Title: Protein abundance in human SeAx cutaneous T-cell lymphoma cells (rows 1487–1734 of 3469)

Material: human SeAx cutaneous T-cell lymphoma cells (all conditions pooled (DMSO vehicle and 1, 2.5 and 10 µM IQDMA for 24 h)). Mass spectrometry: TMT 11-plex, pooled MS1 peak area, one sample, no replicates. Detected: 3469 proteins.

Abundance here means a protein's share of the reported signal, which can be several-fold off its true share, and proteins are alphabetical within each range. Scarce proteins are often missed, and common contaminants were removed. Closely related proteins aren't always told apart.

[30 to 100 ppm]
Protein AATF (AATF) [Q9NY61]
Putative protein-lysine deacylase ABHD14B (ABHD14B) [Q96IU4]
Golgi resident protein GCP60 (ACBD3) [Q9H3P7]
Acyl-coenzyme A thioesterase 1 (ACOT1) [Q86TX2]
Alpha-adducin (ADD1) [P35611]
Proteasomal ubiquitin receptor ADRM1 (ADRM1) [Q16186]
ATPase family gene 2 protein homolog A (AFG2A) [Q8NB90]
AP-1 complex subunit gamma-1 (AP1G1) [O43747]
AP-1 complex subunit mu-1 (AP1M1) [Q9BXS5]
Apolipoprotein L2 (APOL2) [Q9BQE5]
ADP-ribosylation factor 5 (ARF5) [P84085]
ADP-ribosylation factor 6 (ARF6) [P62330]
ADP-ribosylation factor-like protein 8B (ARL8B) [Q9NVJ2]
Armadillo repeat-containing protein 6 (ARMC6) [Q6NXE6]
Actin-related protein 2/3 complex subunit 5-like protein (ARPC5L) [Q9BPX5]
Activating signal cointegrator 1 complex subunit 3 (ASCC3) [Q8N3C0]
ATPase family AAA domain-containing protein 3A (ATAD3A) [Q9NVI7]
Ubiquitin-like-conjugating enzyme ATG3 (ATG3) [Q9NT62]
V-type proton ATPase subunit d 1 (ATP6V0D1) [P61421]
V-type proton ATPase subunit C 1 (ATP6V1C1) [P21283]
Lipid droplet-regulating VLDL assembly factor AUP1 (AUP1) [Q9Y679]
BH3-interacting domain death agonist (BID) [P55957]
Uncharacterized protein C11orf98 (C11orf98) [E9PRG8]
Cystathionine beta-synthase (CBS) [P35520]
Cystathionine beta-synthase-like protein (CBSL) [P0DN79]
Coiled-coil domain-containing protein 86 (CCDC86) [Q9H6F5]
G1/S-specific cyclin-D2 (CCND2) [P30279]
Copper chaperone for superoxide dismutase (CCS) [O14618]
CD2-associated protein (CD2AP) [Q9Y5K6]
Leukocyte surface antigen CD47 (CD47) [Q08722]
Complement decay-accelerating factor (CD55) [P08174]
Lymphocyte function-associated antigen 3 (CD58) [P19256]
Parafibromin (CDC73) [Q6P1J9]
Cyclic GMP-AMP synthase (CGAS) [Q8N884]
CGG triplet repeat-binding protein 1 (CGGBP1) [Q9UFW8]
Charged multivesicular body protein 1a (CHMP1A) [Q9HD42]
Charged multivesicular body protein 4b (CHMP4B) [Q9H444]
CAP-Gly domain-containing linker protein 1 (CLIP1) [P30622]
ATP-dependent clpX-like chaperone, mitochondrial (CLPX) [O76031]
Clathrin light chain B (CLTB) [P09497]
COMM domain-containing protein 8 (COMMD8) [Q9NX08]
Catechol O-methyltransferase (COMT) [P21964]
Coatomer subunit zeta-1 (COPZ1) [P61923]
Cytochrome c oxidase copper chaperone (COX17) [Q14061]
Cytochrome c oxidase subunit 6B1 (COX6B1) [P14854]
Cleavage and polyadenylation specificity factor subunit 3 (CPSF3) [Q9UKF6]
Tyrosine-protein kinase CSK (CSK) [P41240]
Cullin-3 (CUL3) [Q13618]
DDB1- and CUL4-associated factor 8 (DCAF8) [Q5TAQ9]
dCTP pyrophosphatase 1 (DCTPP1) [Q9H773]
DET1- and DDB1-associated protein 1 (DDA1) [Q9BW61]
Pre-mRNA-splicing factor ATP-dependent RNA helicase DHX16 (DHX16) [O60231]
DNA methyltransferase 1-associated protein 1 (DMAP1) [Q9NPF5]
Deoxynucleotidyltransferase terminal-interacting protein 2 (DNTTIP2) [Q5QJE6]
Dolichol-phosphate mannosyltransferase subunit 1 (DPM1) [O60762]
Thymidylate kinase (DTYMK) [P23919]
Translation initiation factor eIF2B subunit gamma (EIF2B3) [Q9NR50]
Endoplasmic reticulum-Golgi intermediate compartment protein 3 (ERGIC3) [Q9Y282]
Erlin-1 (ERLIN1) [O75477]
Exosome complex component RRP42 (EXOSC7) [Q15024]
FAS-associated factor 2 (FAF2) [Q96CS3]
Oxaloacetate tautomerase FAHD2A, mitochondrial (FAHD2A) [Q96GK7]
Constitutive coactivator of PPAR-gamma-like protein 1 (FAM120A) [Q9NZB2]
Protein FAM98B (FAM98B) [Q52LJ0]
Squalene synthase (FDFT1) [P37268]
Peptidyl-prolyl cis-trans isomerase FKBP8 (FKBP8) [Q14318]
Protein furry homolog-like (FRYL) [O94915]
Alpha-ketoglutarate-dependent dioxygenase FTO (FTO) [Q9C0B1]
GTPase-activating protein and VPS9 domain-containing protein 1 (GAPVD1) [Q14C86]
Glutaryl-CoA dehydrogenase, mitochondrial (GCDH) [Q92947]
Gem-associated protein 4 (GEMIN4) [P57678]
Golgi phosphoprotein 3 (GOLPH3) [Q9H4A6]
Golgi reassembly-stacking protein 2 (GORASP2) [Q9H8Y8]
COP9 signalosome complex subunit 1 (GPS1) [Q13098]
Phospholipid hydroperoxide glutathione peroxidase GPX4 (GPX4) [P36969]
Transcription initiation factor IIE subunit beta (GTF2E2) [P29084]
Histone H2B type 2-K1 (H2BK1) [A0A2R8Y619]
Protein HGH1 homolog (HGH1) [Q9BTY7]
Adenosine 5'-monophosphoramidase HINT2 (HINT2) [Q9BX68]
Huntingtin-interacting protein 1 (HIP1) [O00291]
Hexokinase-1 (HK1) [P19367]
Heterogeneous nuclear ribonucleoprotein L-like (HNRNPLL) [Q8WVV9]
Protein Hook homolog 3 (HOOK3) [Q86VS8]
Heat shock 70 kDa protein 4L (HSPA4L) [O95757]
Hsp70-binding protein 1 (HSPBP1) [Q9NZL4]
Huntingtin-interacting protein K (HYPK) [Q9NX55]
DNA-binding protein Ikaros (IKZF1) [Q13422]
Interferon regulatory factor 5 (IRF5) [Q13568]
Inositol 1,4,5-trisphosphate-gated calcium channel ITPR2 (ITPR2) [Q14571]
Kinase suppressor of Ras 1 (KSR1) [Q8IVT5]
Endoribonuclease LACTB2 (LACTB2) [Q53H82]
Lysosome-associated membrane glycoprotein 1 (LAMP1) [P11279]
La-related protein 7 (LARP7) [Q4G0J3]
Protein LLP homolog (LLPH) [Q9BRT6]
Leucine-rich repeat-containing protein 40 (LRRC40) [Q9H9A6]
Leucine-rich repeat-containing protein 47 (LRRC47) [Q8N1G4]
Lysosomal alpha-mannosidase (MAN2B1) [O00754]
Microtubule-associated protein RP/EB family member 3 (MAPRE3) [Q9UPY8]
Methyl-CpG-binding protein 2 (MECP2) [P51608]
Major facilitator superfamily domain-containing protein 10 (MFSD10) [Q14728]
Glutathione S-transferase 3, mitochondrial (MGST3) [O14880]
Methylmalonyl-CoA mutase, mitochondrial (MMUT) [P22033]
Large ribosomal subunit protein uL11m (MRPL11) [Q9Y3B7]
Small ribosomal subunit protein mS34 (MRPS34) [P82930]
Small ribosomal subunit protein uS9m (MRPS9) [P82933]
N-acetylneuraminate-9-phosphate synthase (NANS) [Q9NR45]
Nuclear cap-binding protein subunit 1 (NCBP1) [Q09161]
Nicastrin (NCSTN) [Q92542]
NADH dehydrogenase [ubiquinone] 1 alpha subcomplex assembly factor 2 (NDUFAF2) [Q8N183]
NADH dehydrogenase [ubiquinone] 1 beta subcomplex subunit 5, mitochondrial (NDUFB5) [O43674]
Nuclear factor NF-kappa-B p105 subunit (NFKB1) [P19838]
Protein NipSnap homolog 1 (NIPSNAP1) [Q9BPW8]
Nucleolar complex protein 3 homolog (NOC3L) [Q8WTT2]
Nucleolar complex protein 4 homolog (NOC4L) [Q9BVI4]
Nitric oxide synthase-interacting protein (NOSIP) [Q9Y314]
Nuclear receptor-binding protein (NRBP1) [Q9UHY1]
Vesicle-fusing ATPase (NSF) [P46459]
Nuclear pore complex protein Nup107 (NUP107) [P57740]
Nuclear pore complex protein Nup98-Nup96 (NUP98) [P52948]
Nuclear valosin-containing protein-like (NVL) [O15381]
UDP-N-acetylglucosamine--peptide N-acetylglucosaminyltransferase 110 kDa subunit (OGT) [O15294]
Oxysterol-binding protein 1 (OSBP) [P22059]
Ubiquitin thioesterase otulin (OTULIN) [Q96BN8]
RNA polymerase II-associated factor 1 homolog (PAF1) [Q8N7H5]
Lymphokine-activated killer T-cell-originated protein kinase (PBK) [Q96KB5]
Propionyl-CoA carboxylase alpha chain, mitochondrial (PCCA) [P05165]
Protein RRP5 homolog (PDCD11) [Q14690]
Pyridoxal-dependent decarboxylase domain-containing protein 1 (PDXDC1) [Q6P996]
Perilipin-3 (PLIN3) [O60664]
Mitochondrial-processing peptidase subunit beta (PMPCB) [O75439]
DNA polymerase delta catalytic subunit (POLD1) [P28340]
DNA polymerase delta subunit 2 (POLD2) [P49005]
Suppressor of SWI4 1 homolog (PPAN) [Q9NQ55]
Peptidyl-prolyl cis-trans isomerase G (PPIG) [Q13427]
Serine/threonine-protein phosphatase 4 catalytic subunit (PPP4C) [P60510]
5'-AMP-activated protein kinase subunit gamma-1 (PRKAG1) [P54619]
Protein kinase C delta type (PRKCD) [Q05655]
Ribose-phosphate pyrophosphokinase 1 (PRPS1) [P60891]
26S proteasome non-ATPase regulatory subunit 9 (PSMD9) [O00233]
Tyrosine-protein phosphatase non-receptor type 23 (PTPN23) [Q9H3S7]
Receptor-type tyrosine-protein phosphatase C (PTPRC) [P08575]
Periodic tryptophan protein 2 homolog (PWP2) [Q15269]
Ras-related protein Rab-27A (RAB27A) [P51159]
Ras-related protein Rab-35 (RAB35) [Q15286]
Rab3 GTPase-activating protein non-catalytic subunit (RAB3GAP2) [Q9H2M9]
Ras-related protein Rab-6A (RAB6A) [P20340]
Rab GTPase-activating protein 1-like (RABGAP1L) [Q5R372]
Double-strand-break repair protein rad21 homolog (RAD21) [O60216]
RNA-binding protein 10 (RBM10) [P98175]
RNA-binding protein 12B (RBM12B) [Q8IXT5]
Transcription factor p65 (RELA) [Q04206]
Rho-related GTP-binding protein RhoG (RHOG) [P84095]
Ribosomal oxygenase 2 (RIOX2) [Q8IUF8]
Regulator of microtubule dynamics protein 1 (RMDN1) [Q96DB5]
Regulator of microtubule dynamics protein 3 (RMDN3) [Q96TC7]
Rho-associated protein kinase 2 (ROCK2) [O75116]
Large ribosomal subunit protein eL37 (RPL37) [P61927]
Ras suppressor protein 1 (RSU1) [Q15404]
RNA polymerase-associated protein RTF1 homolog (RTF1) [Q92541]
SAP30-binding protein (SAP30BP) [Q9UHR5]
Small COPII coat GTPase SAR1B (SAR1B) [Q9Y6B6]
SH3 domain-containing kinase-binding protein 1 (SH3KBP1) [Q96B97]
SWI/SNF-related matrix-associated actin-dependent regulator of chromatin subfamily A member 2 (SMARCA2) [P51531]
SWI/SNF complex subunit SMARCC1 (SMARCC1) [Q92922]
Spermine synthase (SMS) [P52788]
U4/U6.U5 small nuclear ribonucleoprotein 27 kDa protein (SNRNP27) [Q8WVK2]
SNW domain-containing protein 1 (SNW1) [Q13573]
Sterol O-acyltransferase 1 (SOAT1) [P35610]
Signal recognition particle subunit SRP54 (SRP54) [P61011]
SRSF protein kinase 1 (SRPK1) [Q96SB4]
Signal transducer and activator of transcription 2 (STAT2) [P52630]
Signal transducer and activator of transcription 5B (STAT5B) [P51692]
Serine/threonine-protein kinase 24 (STK24) [Q9Y6E0]
Stomatin-like protein 2, mitochondrial (STOML2) [Q9UJZ1]
Striatin (STRN) [O43815]
Dolichyl-diphosphooligosaccharide--protein glycosyltransferase subunit STT3B (STT3B) [Q8TCJ2]
Succinate--CoA ligase [ADP-forming] subunit beta, mitochondrial (SUCLA2) [Q9P2R7]
Succinate--CoA ligase [ADP/GDP-forming] subunit alpha, mitochondrial (SUCLG1) [P53597]
Small ubiquitin-related modifier 1 (SUMO1) [P63165]
Translational activator of cytochrome c oxidase 1 (TACO1) [Q9BSH4]
Transgelin-3 (TAGLN3) [Q9UI15]
Tubulin-specific chaperone E (TBCE) [Q15813]
Telomeric repeat-binding factor 2-interacting protein 1 (TERF2IP) [Q9NYB0]
Fructose-2,6-bisphosphatase TIGAR (TIGAR) [Q9NQ88]
Tumor necrosis factor alpha-induced protein 8 (TNFAIP8) [O95379]
Mitochondrial import receptor subunit TOM34 (TOMM34) [Q15785]
Mitochondrial import receptor subunit TOM40 homolog (TOMM40) [O96008]
Thiopurine S-methyltransferase (TPMT) [P51580]
Tripeptidyl-peptidase 2 (TPP2) [P29144]
E3 ubiquitin-protein ligase TRIP12 (TRIP12) [Q14669]
CCA tRNA nucleotidyltransferase 1, mitochondrial (TRNT1) [Q96Q11]
Tumor susceptibility gene 101 protein (TSG101) [Q99816]
Pre-rRNA-processing protein TSR1 homolog (TSR1) [Q2NL82]
Ubiquitin-like modifier-activating enzyme 5 (UBA5) [Q9GZZ9]
Ubiquitin-conjugating enzyme E2 G2 (UBE2G2) [P60604]
Ubiquitin-like protein 4A (UBL4A) [P11441]
Ubiquitin-like domain-containing CTD phosphatase 1 (UBLCP1) [Q8WVY7]
UDP-glucose 6-dehydrogenase (UGDH) [O60701]
Something about silencing protein 10 (UTP3) [Q9NQZ2]
U3 small nucleolar RNA-associated protein 4 homolog (UTP4) [Q969X6]
Vesicle-associated membrane protein-associated protein B/C (VAPB) [O95292]
Vinculin (VCL) [P18206]
Pre-mRNA-splicing regulator WTAP (WTAP) [Q15007]
Pre-mRNA-splicing factor SYF1 (XAB2) [Q9HCS7]
Exportin-7 (XPO7) [Q9UIA9]
Tyrosine--tRNA ligase, mitochondrial (YARS2) [Q9Y2Z4]
Zinc finger CCCH domain-containing protein 15 (ZC3H15) [Q8WU90]
Zinc finger CCCH domain-containing protein 18 (ZC3H18) [Q86VM9]
Zinc finger RNA-binding protein (ZFR) [Q96KR1]
Zyxin (ZYX) [Q15942]

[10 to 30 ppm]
ATP-binding cassette sub-family F member 3 (ABCF3) [Q9NUQ8]
Aflatoxin B1 aldehyde reductase member 2 (AKR7A2) [O43488]
Aldehyde dehydrogenase X, mitochondrial (ALDH1B1) [P30837]
Arylsulfatase B (ARSB) [P15848]
ATP synthase F(0) complex subunit f, mitochondrial (ATP5MF) [P56134]
Branched-chain-amino-acid aminotransferase, mitochondrial (BCAT2) [O15382]
Caspase-7 (CASP7) [P55210]
Chromobox protein homolog 5 (CBX5) [P45973]
Cysteine and histidine-rich domain-containing protein 1 (CHORDC1) [Q9UHD1]
Aspartate--tRNA ligase, mitochondrial (DARS2) [Q6PI48]
ATP-dependent RNA helicase DDX50 (DDX50) [Q9BQ39]
General transcription factor IIE subunit 1 (GTF2E1) [P29083]
Protein HTATIP2 (HTATIP2) [Q9BUP3]
Phosphatidylinositol 3,4,5-trisphosphate 5-phosphatase 2 (INPPL1) [O15357]
Lysine-specific histone demethylase 1A (KDM1A) [O60341]
Lysine-specific demethylase 3B (KDM3B) [Q7LBC6]
Dual specificity mitogen-activated protein kinase kinase 2 (MAP2K2) [P36507]
Mitogen-activated protein kinase 14 (MAPK14) [Q16539]
Large ribosomal subunit protein bL19m (MRPL19) [P49406]
Large ribosomal subunit protein bL9m (MRPL9) [Q9BYD2]
Small ribosomal subunit protein mS27 (MRPS27) [Q92552]
NADH dehydrogenase [ubiquinone] 1 beta subcomplex subunit 10 (NDUFB10) [O96000]
Na(+)/H(+) exchange regulatory cofactor NHE-RF1 (NHERF1) [O14745]
Neurolysin, mitochondrial (NLN) [Q9BYT8]
Programmed cell death protein 10 (PDCD10) [Q9BUL8]
Serine/threonine-protein phosphatase PGAM5, mitochondrial (PGAM5) [Q96HS1]
Pleckstrin homology domain-containing family A member 2 (PLEKHA2) [Q9HB19]
Reticulon-3 (RTN3) [O95197]
Translocation protein SEC63 homolog (SEC63) [Q9UGP8]
Equilibrative nucleoside transporter 1 (SLC29A1) [Q99808]
WD40 repeat-containing protein SMU1 (SMU1) [Q2TAY7]
SLIT-ROBO Rho GTPase-activating protein 2 (SRGAP2) [O75044]
Spermatid perinuclear RNA-binding protein (STRBP) [Q96SI9]
Tetratricopeptide repeat protein 1 (TTC1) [Q99614]
Thioredoxin-like protein 4A (TXNL4A) [P83876]
Ubiquitin-conjugating enzyme E2 Z (UBE2Z) [Q9H832]
Ubiquilin-1 (UBQLN1) [Q9UMX0]
WD repeat-containing protein 26 (WDR26) [Q9H7D7]